**Felis catus TSFM (Elongation factor Ts, mitochondrial)**

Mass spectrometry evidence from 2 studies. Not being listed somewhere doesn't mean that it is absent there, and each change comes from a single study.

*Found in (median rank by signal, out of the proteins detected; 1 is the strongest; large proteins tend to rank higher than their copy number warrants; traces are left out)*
oocytes: #320 of 3200 (1 study)
renal cortex: #760 of 2600 (1 study)
renal medulla: #1300 of 2400 (1 study)